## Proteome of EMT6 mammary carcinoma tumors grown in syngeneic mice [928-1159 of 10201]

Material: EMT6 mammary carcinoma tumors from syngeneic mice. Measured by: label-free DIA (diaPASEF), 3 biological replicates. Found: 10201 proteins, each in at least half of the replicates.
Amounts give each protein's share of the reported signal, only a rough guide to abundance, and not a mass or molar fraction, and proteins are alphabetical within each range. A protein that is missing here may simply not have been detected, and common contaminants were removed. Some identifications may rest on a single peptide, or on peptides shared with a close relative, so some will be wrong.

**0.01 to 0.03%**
{"Gene name": "Aacs", "Accession": "Q9D2R0", "Description": "Acetoacetyl-CoA synthetase"}
{"Gene name": "Abcf1", "Accession": "Q6P542", "Description": "ATP-binding cassette sub-family F member 1"}
{"Gene name": "Acaa1b", "Accession": "Q8VCH0", "Description": "3-ketoacyl-CoA thiolase B, peroxisomal"}
{"Gene name": "Acadm", "Accession": "P45952", "Description": "Medium-chain specific acyl-CoA dehydrogenase, mitochondrial"}
{"Gene name": "Acot1", "Accession": "O55137", "Description": "Acyl-coenzyme A thioesterase 1"}
{"Gene name": "Acot7", "Accession": "Q91V12", "Description": "Cytosolic acyl coenzyme A thioester hydrolase"}
{"Gene name": "Acp1", "Accession": "Q9D358", "Description": "Low molecular weight phosphotyrosine protein phosphatase"}
{"Gene name": "Actg1", "Accession": "P63260", "Description": "Actin, cytoplasmic 2"}
{"Gene name": "Adss2", "Accession": "P46664", "Description": "Adenylosuccinate synthetase isozyme 2"}
{"Gene name": "Ag2", "Accession": "Q3UPL5", "Description": "Uncharacterized protein C11orf96 homolog"}
{"Gene name": "Aldh9a1", "Accession": "Q9JLJ2", "Description": "4-trimethylaminobutyraldehyde dehydrogenase"}
{"Gene name": "Alox5ap", "Accession": "P30355", "Description": "Arachidonate 5-lipoxygenase-activating protein"}
{"Gene name": "Ampd2", "Accession": "Q9DBT5", "Description": "AMP deaminase 2"}
{"Gene name": "Ankfy1", "Accession": "Q810B6", "Description": "Rabankyrin-5"}
{"Gene name": "Aox3", "Accession": "G3X982", "Description": "Aldehyde oxidase 3"}
{"Gene name": "Ap1g1", "Accession": "P22892", "Description": "AP-1 complex subunit gamma-1"}
{"Gene name": "Aqp1", "Accession": "Q02013", "Description": "Aquaporin-1"}
{"Gene name": "Arl8a", "Accession": "Q8VEH3", "Description": "ADP-ribosylation factor-like protein 8A"}
{"Gene name": "Asns", "Accession": "Q61024", "Description": "Asparagine synthetase [glutamine-hydrolyzing]"}
{"Gene name": "Atl3", "Accession": "Q91YH5", "Description": "Atlastin-3"}
{"Gene name": "Atp5mj", "Accession": "P56379", "Description": "ATP synthase F(0) complex subunit j, mitochondrial"}
{"Gene name": "Atp6v1e1", "Accession": "P50518", "Description": "V-type proton ATPase subunit E 1"}
{"Gene name": "Atp6v1g2", "Accession": "Q9WTT4", "Description": "V-type proton ATPase subunit G 2"}
{"Gene name": "Bin1", "Accession": "O08539", "Description": "Myc box-dependent-interacting protein 1"}
{"Gene name": "Blvrb", "Accession": "Q923D2", "Description": "Flavin reductase (NADPH)"}
{"Gene name": "Bst1", "Accession": "Q64277", "Description": "ADP-ribosyl cyclase/cyclic ADP-ribose hydrolase 2"}
{"Gene name": "Bzw2", "Accession": "Q91VK1", "Description": "eIF5-mimic protein 1"}
{"Gene name": "Cacybp", "Accession": "Q9CXW3", "Description": "Calcyclin-binding protein"}
{"Gene name": "Cad", "Accession": "B2RQC6", "Description": "Multifunctional protein CAD"}
{"Gene name": "Cap2", "Accession": "Q9CYT6", "Description": "Adenylyl cyclase-associated protein 2"}
{"Gene name": "Capns1", "Accession": "O88456", "Description": "Calpain small subunit 1"}
{"Gene name": "Casp3", "Accession": "P70677", "Description": "Caspase-3"}
{"Gene name": "Cd68", "Accession": "P31996", "Description": "Macrosialin"}
{"Gene name": "Ces1c", "Accession": "P23953", "Description": "Carboxylesterase 1C"}
{"Gene name": "Ces1d", "Accession": "Q8VCT4", "Description": "Carboxylesterase 1D"}
{"Gene name": "Chp1", "Accession": "P61022", "Description": "Calcineurin B homologous protein 1"}
{"Gene name": "Cldn10", "Accession": "Q9Z0S6", "Description": "Claudin-10"}
{"Gene name": "Cltb", "Accession": "Q6IRU5", "Description": "Clathrin light chain B"}
{"Gene name": "Cnbp", "Accession": "P53996", "Description": "CCHC-type zinc finger nucleic acid binding protein"}
{"Gene name": "Cndp2", "Accession": "Q9D1A2", "Description": "Cytosolic non-specific dipeptidase"}
{"Gene name": "Cog6", "Accession": "Q8R3I3", "Description": "Conserved oligomeric Golgi complex subunit 6"}
{"Gene name": "Col14a1", "Accession": "Q80X19", "Description": "Collagen alpha-1(XIV) chain"}
{"Gene name": "Coro1b", "Accession": "Q9WUM3", "Description": "Coronin-1B"}
{"Gene name": "Cpq", "Accession": "Q9WVJ3", "Description": "Carboxypeptidase Q"}
{"Gene name": "Cptp", "Accession": "Q8BS40", "Description": "Ceramide-1-phosphate transfer protein"}
{"Gene name": "Csde1", "Accession": "Q91W50", "Description": "Cold shock domain-containing protein E1"}
{"Gene name": "Cse1l", "Accession": "Q9ERK4", "Description": "Exportin-2"}
{"Gene name": "Csnk2a1", "Accession": "Q60737", "Description": "Casein kinase II subunit alpha"}
{"Gene name": "Csrp1", "Accession": "P97315", "Description": "Cysteine and glycine-rich protein 1"}
{"Gene name": "Cthrc1", "Accession": "Q9D1D6", "Description": "Collagen triple helix repeat-containing protein 1"}
{"Gene name": "Ctsc", "Accession": "P97821", "Description": "Dipeptidyl peptidase 1"}
{"Gene name": "Ctss", "Accession": "O70370", "Description": "Cathepsin S"}
{"Gene name": "Cyp51a1", "Accession": "Q8K0C4", "Description": "Lanosterol 14-alpha demethylase"}
{"Gene name": "Cyrib", "Accession": "Q921M7", "Description": "CYFIP-related Rac1 interactor B"}
{"Gene name": "Dab2", "Accession": "P98078", "Description": "Disabled homolog 2"}
{"Gene name": "Dbn1", "Accession": "Q9QXS6", "Description": "Drebrin"}
{"Gene name": "Dctn2", "Accession": "Q99KJ8", "Description": "Dynactin subunit 2"}
{"Gene name": "Ddx39a", "Accession": "Q8VDW0", "Description": "ATP-dependent RNA helicase DDX39A"}
{"Gene name": "Ddx6", "Accession": "P54823", "Description": "Probable ATP-dependent RNA helicase DDX6"}
{"Gene name": "Dnaja1", "Accession": "P63037", "Description": "DnaJ homolog subfamily A member 1"}
{"Gene name": "Dnaja4", "Accession": "Q9JMC3", "Description": "DnaJ homolog subfamily A member 4"}
{"Gene name": "Dnm2", "Accession": "P39054", "Description": "Dynamin-2"}
{"Gene name": "Dync1i2", "Accession": "O88487", "Description": "Cytoplasmic dynein 1 intermediate chain 2"}
{"Gene name": "Efemp2", "Accession": "Q9WVJ9", "Description": "EGF-containing fibulin-like extracellular matrix protein 2"}
{"Gene name": "Efhd2", "Accession": "Q9D8Y0", "Description": "EF-hand domain-containing protein D2"}
{"Gene name": "Ehd1", "Accession": "Q9WVK4", "Description": "EH domain-containing protein 1"}
{"Gene name": "Eif1", "Accession": "P48024", "Description": "Eukaryotic translation initiation factor 1"}
{"Gene name": "Eif2s3x", "Accession": "Q9Z0N1", "Description": "Eukaryotic translation initiation factor 2 subunit 3, X-linked"}
{"Gene name": "Eif3d", "Accession": "O70194", "Description": "Eukaryotic translation initiation factor 3 subunit D"}
{"Gene name": "Eif3g", "Accession": "Q9Z1D1", "Description": "Eukaryotic translation initiation factor 3 subunit G"}
{"Gene name": "Eif3i", "Accession": "Q9QZD9", "Description": "Eukaryotic translation initiation factor 3 subunit I"}
{"Gene name": "Eif3k", "Accession": "Q9DBZ5", "Description": "Eukaryotic translation initiation factor 3 subunit K"}
{"Gene name": "Eif3l", "Accession": "Q8QZY1", "Description": "Eukaryotic translation initiation factor 3 subunit L"}
{"Gene name": "Eif3m", "Accession": "Q99JX4", "Description": "Eukaryotic translation initiation factor 3 subunit M"}
{"Gene name": "Eif4a3", "Accession": "Q91VC3", "Description": "Eukaryotic initiation factor 4A-III"}
{"Gene name": "Eif4g1", "Accession": "Q6NZJ6", "Description": "Eukaryotic translation initiation factor 4 gamma 1"}
{"Gene name": "Elavl2", "Accession": "Q60899", "Description": "ELAV-like protein 2"}
{"Gene name": "Endod1", "Accession": "Q8C522", "Description": "Endonuclease domain-containing 1 protein"}
{"Gene name": "Eno3", "Accession": "P21550", "Description": "Beta-enolase"}
{"Gene name": "Ephx1", "Accession": "Q9D379", "Description": "Epoxide hydrolase 1"}
{"Gene name": "Fcgrt", "Accession": "Q61559", "Description": "IgG receptor FcRn large subunit p51"}
{"Gene name": "Fhl3", "Accession": "Q9R059", "Description": "Four and a half LIM domains protein 3"}
{"Gene name": "Fis1", "Accession": "Q9CQ92", "Description": "Mitochondrial fission 1 protein"}
{"Gene name": "Fkbp3", "Accession": "Q62446", "Description": "Peptidyl-prolyl cis-trans isomerase FKBP3"}
{"Gene name": "Fkbp9", "Accession": "Q9Z247", "Description": "Peptidyl-prolyl cis-trans isomerase FKBP9"}
{"Gene name": "Gbp1", "Accession": "Q01514", "Description": "Guanylate-binding protein 1"}
{"Gene name": "Gbp7", "Accession": "Q91Z40", "Description": "Guanylate-binding protein 7"}
{"Gene name": "Glg1", "Accession": "Q61543", "Description": "Golgi apparatus protein 1"}
{"Gene name": "Glrx3", "Accession": "Q9CQM9", "Description": "Glutaredoxin-3"}
{"Gene name": "Gmps", "Accession": "Q3THK7", "Description": "GMP synthase [glutamine-hydrolyzing]"}
{"Gene name": "Gng12", "Accession": "Q9DAS9", "Description": "Guanine nucleotide-binding protein G(I)/G(S)/G(O) subunit gamma-12"}
{"Gene name": "Gng4", "Accession": "P50153", "Description": "Guanine nucleotide-binding protein G(I)/G(S)/G(O) subunit gamma-4"}
{"Gene name": "Gpd2", "Accession": "Q64521", "Description": "Glycerol-3-phosphate dehydrogenase, mitochondrial"}
{"Gene name": "Gsdmd", "Accession": "Q9D8T2", "Description": "Gasdermin-D"}
{"Gene name": "Gsta4", "Accession": "P24472", "Description": "Glutathione S-transferase A4"}
{"Gene name": "Gtf2i", "Accession": "Q9ESZ8", "Description": "General transcription factor II-I"}
{"Gene name": "H2-L", "Accession": "P01897", "Description": "H-2 class I histocompatibility antigen, L-D alpha chain"}
{"Gene name": "H2-Q8", "Accession": "P14430", "Description": "H-2 class I histocompatibility antigen, Q8 alpha chain"}
{"Gene name": "H2ac21", "Accession": "Q64522", "Description": "Histone H2A type 2-B"}
{"Gene name": "Hadh", "Accession": "Q61425", "Description": "Hydroxyacyl-coenzyme A dehydrogenase, mitochondrial"}
{"Gene name": "Hars1", "Accession": "Q61035", "Description": "Histidine--tRNA ligase, cytoplasmic"}
{"Gene name": "Has1", "Accession": "Q61647", "Description": "Hyaluronan synthase 1"}
{"Gene name": "Hdgfl2", "Accession": "Q3UMU9", "Description": "Hepatoma-derived growth factor-related protein 2"}
{"Gene name": "Hk2", "Accession": "O08528", "Description": "Hexokinase-2"}
{"Gene name": "Hpca", "Accession": "P84075", "Description": "Neuron-specific calcium-binding protein hippocalcin"}
{"Gene name": "Htra1", "Accession": "Q9R118", "Description": "Serine protease HTRA1"}
{"Gene name": "Iap", "Accession": "P03975", "Description": "IgE-binding protein"}
{"Gene name": "Ifi204", "Accession": "P0DOV2", "Description": "Interferon-activable protein 204"}
{"Gene name": "Igf2r", "Accession": "Q07113", "Description": "Cation-independent mannose-6-phosphate receptor"}
{"Gene name": "Igkv12-41", "Accession": "P01635", "Description": "Immunoglobulin kappa chain variable 12-41"}
{"Gene name": "Impa1", "Accession": "O55023", "Description": "Inositol monophosphatase 1"}
{"Gene name": "Isg15", "Accession": "Q64339", "Description": "Ubiquitin-like protein ISG15"}
{"Gene name": "Ist1", "Accession": "Q9CX00", "Description": "IST1 homolog"}
{"Gene name": "Itga11", "Accession": "P61622", "Description": "Integrin alpha-11"}
{"Gene name": "Itga3", "Accession": "Q62470", "Description": "Integrin alpha-3"}
{"Gene name": "Itgav", "Accession": "P43406", "Description": "Integrin alpha-V"}
{"Gene name": "Itgb5", "Accession": "O70309", "Description": "Integrin beta-5"}
{"Gene name": "Itih3", "Accession": "Q61704", "Description": "Inter-alpha-trypsin inhibitor heavy chain H3"}
{"Gene name": "Kpna3", "Accession": "O35344", "Description": "Importin subunit alpha-4"}
{"Gene name": "Lamb1", "Accession": "P02469", "Description": "Laminin subunit beta-1"}
{"Gene name": "Lamp1", "Accession": "P11438", "Description": "Lysosome-associated membrane glycoprotein 1"}
{"Gene name": "Lgmn", "Accession": "O89017", "Description": "Legumain"}
{"Gene name": "Lrpprc", "Accession": "Q6PB66", "Description": "Leucine-rich PPR motif-containing protein, mitochondrial"}
{"Gene name": "Lta4h", "Accession": "P24527", "Description": "Leukotriene A-4 hydrolase"}
{"Gene name": "M6pr", "Accession": "P24668", "Description": "Cation-dependent mannose-6-phosphate receptor"}
{"Gene name": "Map3k19", "Accession": "E9Q3S4", "Description": "Mitogen-activated protein kinase kinase kinase 19"}
{"Gene name": "Map4", "Accession": "P27546", "Description": "Microtubule-associated protein 4"}
{"Gene name": "Matr3", "Accession": "Q8K310", "Description": "Matrin-3"}
{"Gene name": "Mcm7", "Accession": "Q61881", "Description": "DNA replication licensing factor MCM7"}
{"Gene name": "Metap2", "Accession": "O08663", "Description": "Methionine aminopeptidase 2"}
{"Gene name": "Mmaa", "Accession": "Q8C7H1", "Description": "Methylmalonic aciduria type A homolog, mitochondrial"}
{"Gene name": "Mrpl12", "Accession": "Q9DB15", "Description": "Large ribosomal subunit protein bL12m"}
{"Gene name": "Mtch2", "Accession": "Q791V5", "Description": "Mitochondrial carrier homolog 2"}
{"Gene name": "Myo1b", "Accession": "P46735", "Description": "Unconventional myosin-Ib"}
{"Gene name": "Naa15", "Accession": "Q80UM3", "Description": "N-alpha-acetyltransferase 15, NatA auxiliary subunit"}
{"Gene name": "Nans", "Accession": "Q99J77", "Description": "N-acetylneuraminate-9-phosphate synthase"}
{"Gene name": "Naxe", "Accession": "Q8K4Z3", "Description": "NAD(P)H-hydrate epimerase"}
{"Gene name": "Ndufa9", "Accession": "Q9DC69", "Description": "NADH dehydrogenase [ubiquinone] 1 alpha subcomplex subunit 9, mitochondrial"}
{"Gene name": "Ndufb5", "Accession": "Q9CQH3", "Description": "NADH dehydrogenase [ubiquinone] 1 beta subcomplex subunit 5, mitochondrial"}
{"Gene name": "Ndufc2", "Accession": "Q9CQ54", "Description": "NADH dehydrogenase [ubiquinone] 1 subunit C2"}
{"Gene name": "Ndufs8", "Accession": "Q8K3J1", "Description": "NADH dehydrogenase [ubiquinone] iron-sulfur protein 8, mitochondrial"}
{"Gene name": "Nsf", "Accession": "P46460", "Description": "Vesicle-fusing ATPase"}
{"Gene name": "Nsfl1c", "Accession": "Q9CZ44", "Description": "NSFL1 cofactor p47"}
{"Gene name": "Nsun2", "Accession": "Q1HFZ0", "Description": "RNA cytosine C(5)-methyltransferase NSUN2"}
{"Gene name": "Ola1", "Accession": "Q9CZ30", "Description": "Obg-like ATPase 1"}
{"Gene name": "Otub1", "Accession": "Q7TQI3", "Description": "Ubiquitin thioesterase OTUB1"}
{"Gene name": "P01631", "Accession": "P01631", "Description": "Ig kappa chain V-II region 26-10"}
{"Gene name": "P4ha2", "Accession": "Q60716", "Description": "Prolyl 4-hydroxylase subunit alpha-2"}
{"Gene name": "Pacsin2", "Accession": "Q9WVE8", "Description": "Protein kinase C and casein kinase substrate in neurons protein 2"}
{"Gene name": "Pck2", "Accession": "Q8BH04", "Description": "Phosphoenolpyruvate carboxykinase [GTP], mitochondrial"}
{"Gene name": "Pfdn2", "Accession": "O70591", "Description": "Prefoldin subunit 2"}
{"Gene name": "Pgls", "Accession": "Q9CQ60", "Description": "6-phosphogluconolactonase"}
{"Gene name": "Pglyrp1", "Accession": "O88593", "Description": "Peptidoglycan recognition protein 1"}
{"Gene name": "Pgm1", "Accession": "Q9D0F9", "Description": "Phosphoglucomutase-1"}
{"Gene name": "Pgrmc2", "Accession": "Q80UU9", "Description": "Membrane-associated progesterone receptor component 2"}
{"Gene name": "Phlpp2", "Accession": "Q8BXA7", "Description": "PH domain leucine-rich repeat-containing protein phosphatase 2"}
{"Gene name": "Picalm", "Accession": "Q7M6Y3", "Description": "Phosphatidylinositol-binding clathrin assembly protein"}
{"Gene name": "Pitrm1", "Accession": "Q8K411", "Description": "Presequence protease, mitochondrial"}
{"Gene name": "Pla2g4a", "Accession": "P47713", "Description": "Cytosolic phospholipase A2"}
{"Gene name": "Pla2g7", "Accession": "Q60963", "Description": "Platelet-activating factor acetylhydrolase"}
{"Gene name": "Plod1", "Accession": "Q9R0E2", "Description": "Procollagen-lysine,2-oxoglutarate 5-dioxygenase 1"}
{"Gene name": "Pnp", "Accession": "P23492", "Description": "Purine nucleoside phosphorylase"}
{"Gene name": "Pon1", "Accession": "P52430", "Description": "Serum paraoxonase/arylesterase 1"}
{"Gene name": "Ppid", "Accession": "Q9CR16", "Description": "Peptidyl-prolyl cis-trans isomerase D"}
{"Gene name": "Ppm1g", "Accession": "Q61074", "Description": "Protein phosphatase 1G"}
{"Gene name": "Prkaca", "Accession": "P05132", "Description": "cAMP-dependent protein kinase catalytic subunit alpha"}
{"Gene name": "Prmt5", "Accession": "Q8CIG8", "Description": "Protein arginine N-methyltransferase 5"}
{"Gene name": "Prtn3", "Accession": "Q61096", "Description": "Myeloblastin"}
{"Gene name": "Psap", "Accession": "Q61207", "Description": "Prosaposin"}
{"Gene name": "Psma2", "Accession": "P49722", "Description": "Proteasome subunit alpha type-2"}
{"Gene name": "Psmb9", "Accession": "P28076", "Description": "Proteasome subunit beta type-9"}
{"Gene name": "Psmd1", "Accession": "Q3TXS7", "Description": "26S proteasome non-ATPase regulatory subunit 1"}
{"Gene name": "Psmd2", "Accession": "Q8VDM4", "Description": "26S proteasome non-ATPase regulatory subunit 2"}
{"Gene name": "Psmd4", "Accession": "O35226", "Description": "26S proteasome non-ATPase regulatory subunit 4"}
{"Gene name": "Ptbp2", "Accession": "Q91Z31", "Description": "Polypyrimidine tract-binding protein 2"}
{"Gene name": "Puf60", "Accession": "Q3UEB3", "Description": "Poly(U)-binding-splicing factor PUF60"}
{"Gene name": "Pygb", "Accession": "Q8CI94", "Description": "Glycogen phosphorylase, brain form"}
{"Gene name": "Rab10", "Accession": "P61027", "Description": "Ras-related protein Rab-10"}
{"Gene name": "Rab11fip1", "Accession": "Q9D620", "Description": "Rab11 family-interacting protein 1"}
{"Gene name": "Rad23b", "Accession": "P54728", "Description": "UV excision repair protein RAD23 homolog B"}
{"Gene name": "Rangap1", "Accession": "P46061", "Description": "Ran GTPase-activating protein 1"}
{"Gene name": "Reep5", "Accession": "Q60870", "Description": "Receptor expression-enhancing protein 5"}
{"Gene name": "Rnpep", "Accession": "Q8VCT3", "Description": "Aminopeptidase B"}
{"Gene name": "Rps15", "Accession": "P62843", "Description": "Small ribosomal subunit protein uS19"}
{"Gene name": "Rsl1d1", "Accession": "Q8BVY0", "Description": "Ribosomal L1 domain-containing protein 1"}
{"Gene name": "Scfd1", "Accession": "Q8BRF7", "Description": "Sec1 family domain-containing protein 1"}
{"Gene name": "Sdhc", "Accession": "Q9CZB0", "Description": "Succinate dehydrogenase cytochrome b560 subunit, mitochondrial"}
{"Gene name": "Sec23a", "Accession": "Q01405", "Description": "Protein transport protein Sec23A"}
{"Gene name": "Sec61a2", "Accession": "Q9JLR1", "Description": "Protein transport protein Sec61 subunit alpha isoform 2"}
{"Gene name": "Sec63", "Accession": "Q8VHE0", "Description": "Translocation protein SEC63 homolog"}
{"Gene name": "Septin1", "Accession": "P42209", "Description": "Septin-1"}
{"Gene name": "Serpinb1a", "Accession": "Q9D154", "Description": "Leukocyte elastase inhibitor A"}
{"Gene name": "Sf3a3", "Accession": "Q9D554", "Description": "Splicing factor 3A subunit 3"}
{"Gene name": "Sfxn1", "Accession": "Q99JR1", "Description": "Sideroflexin-1"}
{"Gene name": "Skp1", "Accession": "Q9WTX5", "Description": "S-phase kinase-associated protein 1"}
{"Gene name": "Slc25a12", "Accession": "Q8BH59", "Description": "Electrogenic aspartate/glutamate antiporter SLC25A12, mitochondrial"}
{"Gene name": "Slc30a7", "Accession": "Q9JKN1", "Description": "Zinc transporter 7"}
{"Gene name": "Smarca1", "Accession": "Q6PGB8", "Description": "SWI/SNF-related matrix-associated actin-dependent regulator of chromatin subfamily A member 1"}
{"Gene name": "Snrnp200", "Accession": "Q6P4T2", "Description": "U5 small nuclear ribonucleoprotein 200 kDa helicase"}
{"Gene name": "Snrpd1", "Accession": "P62315", "Description": "Small nuclear ribonucleoprotein Sm D1"}
{"Gene name": "Snx2", "Accession": "Q9CWK8", "Description": "Sorting nexin-2"}
{"Gene name": "Snx9", "Accession": "Q91VH2", "Description": "Sorting nexin-9"}
{"Gene name": "Sptb", "Accession": "P15508", "Description": "Spectrin beta chain, erythrocytic"}
{"Gene name": "Srrt", "Accession": "Q99MR6", "Description": "Serrate RNA effector molecule homolog"}
{"Gene name": "Stom", "Accession": "P54116", "Description": "Stomatin"}
{"Gene name": "Stoml3", "Accession": "Q6PE84", "Description": "Stomatin-like protein 3"}
{"Gene name": "Sucla2", "Accession": "Q9Z2I9", "Description": "Succinate--CoA ligase [ADP-forming] subunit beta, mitochondrial"}
{"Gene name": "Tent4b", "Accession": "Q68ED3", "Description": "Terminal nucleotidyltransferase 4B"}
{"Gene name": "Tmem33", "Accession": "Q9CR67", "Description": "Transmembrane protein 33"}
{"Gene name": "Tmx3", "Accession": "Q8BXZ1", "Description": "Protein disulfide-isomerase TMX3"}
{"Gene name": "Tomm70", "Accession": "Q9CZW5", "Description": "Mitochondrial import receptor subunit TOM70"}
{"Gene name": "Top2b", "Accession": "Q64511", "Description": "DNA topoisomerase 2-beta"}
{"Gene name": "Tor1aip1", "Accession": "Q921T2", "Description": "Torsin-1A-interacting protein 1"}
{"Gene name": "Tsn", "Accession": "Q62348", "Description": "Translin"}
{"Gene name": "Ttll12", "Accession": "Q3UDE2", "Description": "Tubulin--tyrosine ligase-like protein 12"}
{"Gene name": "Tubal3", "Accession": "Q3UX10", "Description": "Tubulin alpha chain-like 3"}
{"Gene name": "Twf1", "Accession": "Q91YR1", "Description": "Twinfilin-1"}
{"Gene name": "Txndc17", "Accession": "Q9CQM5", "Description": "Thioredoxin domain-containing protein 17"}
{"Gene name": "Txnl1", "Accession": "Q8CDN6", "Description": "Thioredoxin-like protein 1"}
{"Gene name": "Uap1l1", "Accession": "Q3TW96", "Description": "UDP-N-acetylhexosamine pyrophosphorylase-like protein 1"}
{"Gene name": "Ube2d3/Ube2d2", "Accession": "P61079", "Description": "Ubiquitin-conjugating enzyme E2 D3"}
{"Gene name": "Ube2k", "Accession": "P61087", "Description": "Ubiquitin-conjugating enzyme E2 K"}
{"Gene name": "Uqcrb", "Accession": "Q9D855", "Description": "Cytochrome b-c1 complex subunit 7"}
{"Gene name": "Uqcrh", "Accession": "P99028", "Description": "Cytochrome b-c1 complex subunit 6, mitochondrial"}
{"Gene name": "Uso1", "Accession": "Q9Z1Z0", "Description": "General vesicular transport factor p115"}
{"Gene name": "Vamp3", "Accession": "P63024", "Description": "Vesicle-associated membrane protein 3"}
{"Gene name": "Vcam1", "Accession": "P29533", "Description": "Vascular cell adhesion protein 1"}
{"Gene name": "Vma21", "Accession": "Q78T54", "Description": "Vacuolar ATPase assembly integral membrane protein Vma21"}
{"Gene name": "Vta1", "Accession": "Q9CR26", "Description": "Vacuolar protein sorting-associated protein VTA1 homolog"}
{"Gene name": "Wars1", "Accession": "P32921", "Description": "Tryptophan--tRNA ligase, cytoplasmic"}
{"Gene name": "Washc5", "Accession": "Q8C2E7", "Description": "WASH complex subunit 5"}
{"Gene name": "Xdh", "Accession": "Q00519", "Description": "Xanthine dehydrogenase/oxidase"}